## Bordetella pertussis katA, Catalase

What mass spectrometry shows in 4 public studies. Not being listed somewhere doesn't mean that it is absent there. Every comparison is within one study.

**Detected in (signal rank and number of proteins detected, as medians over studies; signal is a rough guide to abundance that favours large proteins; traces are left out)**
• cultured cells: rank 160 of 1500 (4 studies, 52 to 180)

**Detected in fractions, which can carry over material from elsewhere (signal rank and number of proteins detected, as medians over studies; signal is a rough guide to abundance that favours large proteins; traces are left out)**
• cultured cells, culture medium: rank 89 of 710 (1 study)

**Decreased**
• iron-depleted vs iron-replete medium, wild type, in Bordetella pertussis Tohama I cultured in Steiner-Scholte medium: 5.8x (n=4)
• iron-depleted vs iron-replete medium, hfq mutant, in Bordetella pertussis Tohama I cultured in Steiner-Scholte medium: 5.9x (n=4)